**Intermediate filament protein ifd-2 (ifd-2) in Caenorhabditis elegans**

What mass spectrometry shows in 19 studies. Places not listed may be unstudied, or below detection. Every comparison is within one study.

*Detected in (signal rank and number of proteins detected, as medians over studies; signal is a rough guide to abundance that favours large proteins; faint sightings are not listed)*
- intestine [no. 370 of 2100 (1 study)]
- whole animal [no. 950 of 5000 (3 studies, 630 to 1200)]
- young adult [no. 1200 of 5200 (2 studies, 290 to 2000)]
- whole body [no. 1400 of 5100 (5 studies, 760 to 1700)]
- whole organism [no. 1200 of 3800 (5 studies, 530 to 1400)]
- L4 larva [no. 1900 of 6000 (1 study)]
- gravid adult [no. 2200 of 3400 (1 study)]

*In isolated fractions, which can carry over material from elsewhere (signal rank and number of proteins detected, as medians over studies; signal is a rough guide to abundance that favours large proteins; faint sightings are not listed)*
- whole animal, insoluble fraction [no. 780 of 3900 (1 study)]

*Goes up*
- day 6 vs day 0, wild type — insoluble protein aggregates from Caenorhabditis elegans — 5.5× (n=3)
- adult day 12 vs adult day 2, both control RNAi — whole adult Caenorhabditis elegans worms fed E. coli HT115 — 2.3× (n=5)
- 200 µg/mL silica nanoparticles vs water mock control — whole 4-day-old adult Caenorhabditis elegans EG1285 unc-47p::GFP GABAergic reporter worms — 1.7× (n=6)

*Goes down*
- day 5 vs day 1 of adulthood, wild type — whole adult C. elegans worms — 2.6× (n=4)

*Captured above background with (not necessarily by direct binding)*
- anti-Lys48-linked polyubiquitin IP vs anti-FLAG control IP — immunoprecipitates from wild-type Caenorhabditis elegans at day 5 of adulthood — 5× (n=3)
- GFP-BBLN-1 pull-down vs GFP alone — anti-GFP pull-downs from Caenorhabditis elegans animals grown in liquid culture — quantified only in BBLN-1 bait (n=3)

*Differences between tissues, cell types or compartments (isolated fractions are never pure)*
- gonad vs intestine, single-worm tissue — Caenorhabditis elegans — quantified only in intestine, 1 worm (n=6)
- gonad vs intestine, tissue pooled from five worms — Caenorhabditis elegans — quantified only in intestine, 5 worms (n=4)